leuC (3-isopropylmalate dehydratase large subunit), Pseudomonas putida

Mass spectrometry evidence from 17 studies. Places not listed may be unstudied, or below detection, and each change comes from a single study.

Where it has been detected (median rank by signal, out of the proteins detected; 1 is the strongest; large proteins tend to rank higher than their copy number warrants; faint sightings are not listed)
• cultured cells [#350 of 2000 (16 studies, middle half 240 to 460)]

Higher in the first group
• membrane-enriched fraction of cultured Pseudomonas putida BIRD-1 ΔaepXVW mutant cells; 2-aminoethylphosphonate as sole phosphorus source vs low phosphate: 1.9-fold (n=3)
• cells of engineered Pseudomonas putida KT2440 strains; high sugar mixture vs glucose minimal medium, evolved strain LSM1: 3.3-fold (n=4)
• Pseudomonas putida KT2440 wild-type cells carrying plasmid pTE518; 2 g/L isoprenol vs glucose: 1.8-fold (n=2)

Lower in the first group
• Pseudomonas putida KT2440 wild-type strain cultures; acetate vs glucose as carbon source: 1.7-fold (n=3)